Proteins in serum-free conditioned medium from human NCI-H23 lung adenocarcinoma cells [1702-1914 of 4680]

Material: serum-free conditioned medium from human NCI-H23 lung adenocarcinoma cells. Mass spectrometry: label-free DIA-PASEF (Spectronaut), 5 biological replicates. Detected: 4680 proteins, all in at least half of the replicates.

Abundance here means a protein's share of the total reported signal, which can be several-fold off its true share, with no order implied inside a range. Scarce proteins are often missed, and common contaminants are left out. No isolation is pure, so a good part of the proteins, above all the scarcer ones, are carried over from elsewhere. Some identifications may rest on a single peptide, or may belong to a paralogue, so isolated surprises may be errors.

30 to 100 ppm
Symbol,Accession,Protein name,Usual location
ABCF2,Q9UG63,ATP-binding cassette sub-family F member 2,
ABHD10,Q9NUJ1,"Palmitoyl-protein thioesterase ABHD10, mitochondrial",mitochondrion
ADAR,P55265,Double-stranded RNA-specific adenosine deaminase,cytoplasm and nucleus
AK6,Q9Y3D8,Adenylate kinase isoenzyme 6,cytoplasm and nucleus
ALDH16A1,Q8IZ83,Aldehyde dehydrogenase family 16 member A1,
ANLN,Q9NQW6,Anillin,nucleus and cytoplasm
ARHGAP1,Q07960,Rho GTPase-activating protein 1,cytoplasm
ARHGEF2,Q92974,Rho guanine nucleotide exchange factor 2,cytoplasm and cytoskeleton
ARL2,P36404,ADP-ribosylation factor-like protein 2,mitochondrion and cytoplasm
ARMT1,Q9H993,Damage-control phosphatase ARMT1,
ATP5F1E/ATP5F1EP2,P56381,"ATP synthase F(1) complex subunit epsilon, mitochondrial",mitochondrion
ATP6V1C1,P21283,V-type proton ATPase subunit C 1,cytoplasmic vesicle and secretory vesicle
ATP6V1F,Q16864,V-type proton ATPase subunit F,cytoplasmic vesicle and secretory vesicle
ATXN2,Q99700,Ataxin-2,cytoplasm
B4GALT1,P15291,"Beta-1,4-galactosyltransferase 1",Golgi and cell membrane
BCAM,P50895,Basal cell adhesion molecule,cell membrane
BRCC3,P46736,Lys-63-specific deubiquitinase BRCC36,nucleus and cytoplasm
BTF3L4,Q96K17,Transcription factor BTF3 homolog 4,
C11orf68,Q9H3H3,UPF0696 protein C11orf68,
C1QTNF3,Q9BXJ4,Complement C1q tumor necrosis factor-related protein 3,secreted
C1RL,Q9NZP8,Complement C1r subcomponent-like protein,secreted
C5orf22,Q49AR2,UPF0489 protein C5orf22,
CAPN2,P17655,Calpain-2 catalytic subunit,cytoplasm and cell membrane
CASP3,P42574,Caspase-3,cytoplasm
CCN5,O76076,CCN family member 5,secreted
CCS,O14618,Copper chaperone for superoxide dismutase,cytoplasm
CD2BP2,O95400,CD2 antigen cytoplasmic tail-binding protein 2,cytoplasm and nucleus
CDH4,P55283,Cadherin-4,cell membrane
CDKN2AIPNL,Q96HQ2,CDKN2AIP N-terminal-like protein,
CEACAM4,O75871,Cell adhesion molecule CEACAM4,membrane
CFAP58,Q5T655,Cilia- and flagella-associated protein 58,cell projection and cilium
CHMP2A,O43633,Charged multivesicular body protein 2a,late endosome membrane and nucleus
CHMP4A,Q9BY43,Charged multivesicular body protein 4a,cytoplasmic vesicle membrane and late endosome membrane
CHURC1,Q8WUH1,Protein Churchill,
CKS1B,P61024,Cyclin-dependent kinases regulatory subunit 1,
CMAS,Q8NFW8,N-acylneuraminate cytidylyltransferase,nucleus
COA6,Q5JTJ3,Cytochrome c oxidase assembly factor 6 homolog,mitochondrion
COL18A1,P39060,Collagen alpha-1(XVIII) chain,secreted and extracellular space
COL5A1,P20908,Collagen alpha-1(V) chain,secreted and extracellular space
COL6A2,P12110,Collagen alpha-2(VI) chain,secreted and extracellular space
COPA,P53621,Coatomer subunit alpha,cytoplasm and Golgi
COPS3,Q9UNS2,COP9 signalosome complex subunit 3,cytoplasm and nucleus
CSNK2A2,P19784,Casein kinase II subunit alpha',nucleus and cytoplasm
CSTF3,Q12996,Cleavage stimulation factor subunit 3,nucleus
CTSH,P09668,Pro-cathepsin H,lysosome
CYFIP1,Q7L576,Cytoplasmic FMR1-interacting protein 1,cytoplasm and perinuclear region
DCBLD2,Q96PD2,"Discoidin, CUB and LCCL domain-containing protein 2",membrane
DDI2,Q5TDH0,Protein DDI1 homolog 2,cytoplasm and cytosol
DDX19A,Q9NUU7,ATP-dependent RNA helicase DDX19A,cytoplasm and nucleus
DIABLO,Q9NR28,Diablo IAP-binding mitochondrial protein,mitochondrion and cytoplasm
DIS3,Q9Y2L1,Exosome complex exonuclease RRP44,cytoplasm and nucleus
DLGAP5,Q15398,Disks large-associated protein 5,nucleus and cytoplasm
DNAAF10,Q96MX6,Dynein axonemal assembly factor 10,dynein axonemal particle
DNAJC2,Q99543,DnaJ homolog subfamily C member 2,nucleus and cytoplasm
DNAJC7,Q99615,DnaJ homolog subfamily C member 7,cytoplasm and nucleus
DPF2,Q92785,Zinc finger protein ubi-d4,nucleus and cytoplasm
DRG1,Q9Y295,Developmentally-regulated GTP-binding protein 1,nucleus and cytoplasm
DUSP23,Q9BVJ7,Dual specificity protein phosphatase 23,cytoplasm and cytosol
EIF4G3,O43432,Eukaryotic translation initiation factor 4 gamma 3,
EMD,P50402,Emerin,nucleus
ETFB,P38117,Electron transfer flavoprotein subunit beta,mitochondrion
EXOSC2,Q13868,Exosome complex component RRP4,cytoplasm and nucleus
EXOSC3,Q9NQT5,Exosome complex component RRP40,cytoplasm and nucleus
EXOSC5,Q9NQT4,Exosome complex component RRP46,nucleus and nucleolus
EXOSC8,Q96B26,Exosome complex component RRP43,cytoplasm and nucleus
FABP5,Q01469,Fatty acid-binding protein 5,cytoplasm and nucleus
FARSB,Q9NSD9,Phenylalanine--tRNA ligase beta subunit,cytoplasm
FBLN2,P98095,Fibulin-2,secreted and extracellular space
FERMT2,Q96AC1,Fermitin family homolog 2,cytoplasm and cell cortex
FNTA,P49354,Protein farnesyltransferase/geranylgeranyltransferase type-1 subunit alpha,
GBE1,Q04446,"1,4-alpha-glucan-branching enzyme",
GLB1,P16278,Beta-galactosidase,lysosome and cytoplasm
GNE,Q9Y223,Bifunctional UDP-N-acetylglucosamine 2-epimerase/N-acetylmannosamine kinase,cytoplasm and cytosol
GNL1,P36915,Guanine nucleotide-binding protein-like 1,
GOLGA3,Q08378,Golgin subfamily A member 3,cytoplasm and Golgi
GPRC5A,Q8NFJ5,Retinoic acid-induced protein 3,cell membrane and cytoplasmic vesicle membrane
GRWD1,Q9BQ67,Glutamate-rich WD repeat-containing protein 1,nucleus and nucleolus
GSTM3,P21266,Glutathione S-transferase Mu 3,cytoplasm
GSTZ1,O43708,Maleylacetoacetate isomerase,cytoplasm
GTF2A2,P52657,Transcription initiation factor IIA subunit 2,nucleus
HEBP2,Q9Y5Z4,Heme-binding protein 2,cytoplasm and mitochondrion
HIBADH,P31937,"3-hydroxyisobutyrate dehydrogenase, mitochondrial",mitochondrion
HIF1AN,Q9NWT6,Hypoxia-inducible factor 1-alpha inhibitor,nucleus and cytoplasm
HNRNPUL1,Q9BUJ2,Heterogeneous nuclear ribonucleoprotein U-like protein 1,nucleus
HS3ST1,O14792,Heparan sulfate glucosamine 3-O-sulfotransferase 1,Golgi
HSD17B10,Q99714,3-hydroxyacyl-CoA dehydrogenase type-2,mitochondrion
HSD17B4,P51659,Peroxisomal multifunctional enzyme type 2,peroxisome
HSF1,Q00613,Heat shock factor protein 1,nucleus and cytoplasm
IDI1,Q13907,Isopentenyl-diphosphate Delta-isomerase 1,peroxisome
IFT25,Q9Y547,Intraflagellar transport protein 25 homolog,cell projection and cilium
IGFBP3,P17936,Insulin-like growth factor-binding protein 3,secreted and nucleus
IGFBP6,P24592,Insulin-like growth factor-binding protein 6,secreted
ILKAP,Q9H0C8,Integrin-linked kinase-associated serine/threonine phosphatase 2C,cytoplasm
INA,Q16352,Alpha-internexin,
IRGQ,Q8WZA9,Immunity-related GTPase family Q protein,lysosome and cytoplasmic vesicle
ISCU,Q9H1K1,Iron-sulfur cluster assembly enzyme ISCU,mitochondrion and cytoplasm
ITGA3,P26006,Integrin alpha-3,cell membrane and cell projection
ITGA6,P23229,Integrin alpha-6,cell membrane
KCT2,Q8NC54,Keratinocyte-associated transmembrane protein 2,membrane
KIAA0319L,Q8IZA0,Dyslexia-associated protein KIAA0319-like protein,cytoplasmic granule membrane and Golgi
LAGE3,Q14657,EKC/KEOPS complex subunit LAGE3,cytoplasm and nucleus
LCMT1,Q9UIC8,Leucine carboxyl methyltransferase 1,
LGMN,Q99538,Legumain,lysosome
LMAN1,P49257,Protein ERGIC-53,endoplasmic reticulum and Golgi
LSM3,P62310,U6 snRNA-associated Sm-like protein LSm3,nucleus
MDC1,Q14676,Mediator of DNA damage checkpoint protein 1,nucleus and chromosome
MENT,Q9BUN1,Protein MENT,secreted
METAP2,P50579,Methionine aminopeptidase 2,cytoplasm
MFGE8,Q08431,Lactadherin,membrane and secreted
MLEC,Q14165,Malectin,endoplasmic reticulum
MRRF,Q96E11,"Ribosome-recycling factor, mitochondrial",mitochondrion
MUC16,Q8WXI7,Mucin-16,cell membrane and secreted
NADSYN1,Q6IA69,Glutamine-dependent NAD(+) synthetase,
NAGLU,P54802,Alpha-N-acetylglucosaminidase,lysosome
NAT10,Q9H0A0,RNA cytidine acetyltransferase,nucleus and nucleolus
NBN,O60934,Nibrin,nucleus and chromosome
NCAPD2,Q15021,Condensin complex subunit 1,nucleus and cytoplasm
NLN,Q9BYT8,"Neurolysin, mitochondrial",mitochondrion and cytoplasm
NMD3,Q96D46,60S ribosomal export protein NMD3,cytoplasm and nucleus
NMES1,Q9C002,Normal mucosa of esophagus-specific gene 1 protein,nucleus
NOL11,Q9H8H0,Nucleolar protein 11,nucleus and nucleolus
NOLC1,Q14978,Nucleolar and coiled-body phosphoprotein 1,nucleus and nucleolus
NT5DC1,Q5TFE4,5'-nucleotidase domain-containing protein 1,
NUDT9,Q9BW91,"ADP-ribose pyrophosphatase, mitochondrial",mitochondrion
NUP50,Q9UKX7,Nuclear pore complex protein Nup50,nucleus and nuclear pore complex
NXN,Q6DKJ4,Nucleoredoxin,cytoplasm and cytosol
OGDH,Q02218,2-oxoglutarate dehydrogenase complex component E1,mitochondrion and nucleus
OS9,Q13438,Protein OS-9,endoplasmic reticulum
OSGEP,Q9NPF4,tRNA N6-adenosine threonylcarbamoyltransferase,cytoplasm and nucleus
P3H1,Q32P28,Prolyl 3-hydroxylase 1,endoplasmic reticulum and secreted
PAM,P19021,Peptidyl-glycine alpha-amidating monooxygenase,cytoplasmic vesicle and secretory vesicle membrane
PDE12,Q6L8Q7,"2',5'-phosphodiesterase 12",mitochondrion
PDGFC,Q9NRA1,Platelet-derived growth factor C,cytoplasm and cytosol
PDGFD,Q9GZP0,Platelet-derived growth factor D,secreted
PDGFRL,Q15198,Platelet-derived growth factor receptor-like protein,secreted
PDLIM7,Q9NR12,PDZ and LIM domain protein 7,cytoplasm and cytoskeleton
PEA15,Q15121,Astrocytic phosphoprotein PEA-15,cytoplasm
PFKL,P17858,"ATP-dependent 6-phosphofructokinase, liver type",cytoplasm
PHAX,Q9H814,Phosphorylated adapter RNA export protein,nucleus and nucleoplasm
PLCB3,Q01970,"1-phosphatidylinositol 4,5-bisphosphate phosphodiesterase beta-3",cytoplasm and membrane
PLP2,Q04941,Proteolipid protein 2,membrane
PLRG1,O43660,Pleiotropic regulator 1,nucleus
PMPCB,O75439,Mitochondrial-processing peptidase subunit beta,mitochondrion
POLR2D,O15514,DNA-directed RNA polymerase II subunit RPB4,nucleus
PPA2,Q9H2U2,"Inorganic pyrophosphatase 2, mitochondrial",mitochondrion
PPP1R11,O60927,E3 ubiquitin-protein ligase PPP1R11,
PPP1R12A,O14974,Protein phosphatase 1 regulatory subunit 12A,cytoplasm and cytoskeleton
PPP6C,O00743,Serine/threonine-protein phosphatase 6 catalytic subunit,mitochondrion and cytoplasm
PRTFDC1,Q9NRG1,Phosphoribosyltransferase domain-containing protein 1,
PSME3IP1,Q9GZU8,PSME3-interacting protein,nucleus
PTGDS,P41222,Prostaglandin-H2 D-isomerase,rough endoplasmic reticulum and nucleus
PTPRK,Q15262,Receptor-type tyrosine-protein phosphatase kappa,cell junction and adherens junction
PUS1,Q9Y606,Pseudouridylate synthase 1 homolog,mitochondrion and nucleus
QTRT2,Q9H974,Queuine tRNA-ribosyltransferase accessory subunit 2,cytoplasm and mitochondrion
RAB35,Q15286,Ras-related protein Rab-35,cell membrane and membrane
RABEPK,Q7Z6M1,Rab9 effector protein with kelch motifs,cytoplasm and endosome membrane
RANBP2,P49792,E3 SUMO-protein ligase RanBP2,nucleus and nuclear pore complex
RBBP5,Q15291,Retinoblastoma-binding protein 5,nucleus
RPL18A,Q02543,Large ribosomal subunit protein eL20,cytoplasm
RPL24,P83731,Large ribosomal subunit protein eL24,cytoplasm
RRAGC,Q9HB90,Ras-related GTP-binding protein C,cytoplasm and nucleus
SART1,O43290,U4/U6.U5 tri-snRNP-associated protein 1,nucleus
SCAMP3,O14828,Secretory carrier-associated membrane protein 3,membrane
SCRIB,Q14160,Protein scribble homolog,cell membrane and cell junction
SERPINB6,P35237,Serpin B6,cytoplasm
SGCE,O43556,Epsilon-sarcoglycan,cell membrane and sarcolemma
SH3BGRL,O75368,Adapter SH3BGRL,cytoplasm and cytosol
SHC1,P29353,SHC-transforming protein 1,cytoplasm and cell junction
SLC12A2,P55011,Solute carrier family 12 member 2,basolateral cell membrane
SLC16A1,P53985,Monocarboxylate transporter 1,cell membrane and basolateral cell membrane
SLC16A3,O15427,Monocarboxylate transporter 4,cell membrane and basolateral cell membrane
SMAD4,Q13485,Mothers against decapentaplegic homolog 4,cytoplasm and nucleus
SMAP1,Q8IYB5,Stromal membrane-associated protein 1,cell membrane
SMC1A,Q14683,Structural maintenance of chromosomes protein 1A,nucleus and chromosome
SMC2,O95347,Structural maintenance of chromosomes protein 2,nucleus and cytoplasm
SMC3,Q9UQE7,Structural maintenance of chromosomes protein 3,nucleus and chromosome
SMC4,Q9NTJ3,Structural maintenance of chromosomes protein 4,nucleus and cytoplasm
SMU1,Q2TAY7,WD40 repeat-containing protein SMU1,cytoplasm and nucleus
SNAP23,O00161,Synaptosomal-associated protein 23,cell membrane and synapse
SNAPIN,O95295,SNARE-associated protein Snapin,membrane and cytoplasm
SNRPB2,P08579,U2 small nuclear ribonucleoprotein B'',nucleus
SNW1,Q13573,SNW domain-containing protein 1,nucleus
SPARCL1,Q14515,SPARC-like protein 1,secreted and extracellular space
SPOCK1,Q08629,Testican-1,secreted and extracellular space
SRSF1,Q07955,Serine/arginine-rich splicing factor 1,cytoplasm and nucleus
STRN3,Q13033,Striatin-3,cytoplasm and membrane
STXBP3,O00186,Syntaxin-binding protein 3,cytoplasm and cytosol
TBCD,Q9BTW9,Tubulin-specific chaperone D,cell junction and tight junction
TBL1X,O60907,F-box-like/WD repeat-containing protein TBL1X,nucleus
TJP1,Q07157,Tight junction protein 1,cell membrane and cell junction
TNFRSF10B,O14763,Tumor necrosis factor receptor superfamily member 10B,membrane
TNKS1BP1,Q9C0C2,182 kDa tankyrase-1-binding protein,nucleus and cytoplasm
TP53BP1,Q12888,TP53-binding protein 1,nucleus and chromosome
TXNDC9,O14530,Thioredoxin domain-containing protein 9,cytoplasm and nucleus
TYMP,P19971,Thymidine phosphorylase,
UBA5,Q9GZZ9,Ubiquitin-like modifier-activating enzyme 5,cytoplasm and nucleus
UBE2T,Q9NPD8,Ubiquitin-conjugating enzyme E2 T,nucleus
UBR4,Q5T4S7,E3 ubiquitin-protein ligase UBR4,cytoplasm and cytoskeleton
UBXN1,Q04323,UBX domain-containing protein 1,cytoplasm
UBXN7,O94888,UBX domain-containing protein 7,nucleus
UGDH,O60701,UDP-glucose 6-dehydrogenase,
VAPB,O95292,Vesicle-associated membrane protein-associated protein B/C,endoplasmic reticulum
VASN,Q6EMK4,Vasorin,membrane and secreted
VAV2,P52735,Guanine nucleotide exchange factor VAV2,
VPS28,Q9UK41,Vacuolar protein sorting-associated protein 28 homolog,cell membrane and late endosome membrane
VPS4B,O75351,Vacuolar protein sorting-associated protein 4B,late endosome membrane
WBP2,Q969T9,WW domain-binding protein 2,cytoplasm and nucleus
WFDC2,Q14508,WAP four-disulfide core domain protein 2,secreted
WNK1,Q9H4A3,Serine/threonine-protein kinase WNK1,cytoplasm and nucleus
WWC1,Q8IX03,Protein KIBRA,cytoplasm and perinuclear region
XPO7,Q9UIA9,Exportin-7,cytoplasm and nucleus
YIPF3,Q9GZM5,Protein YIPF3,cell membrane and cytoplasm
YTHDF2,Q9Y5A9,YTH domain-containing family protein 2,cytoplasm and cytosol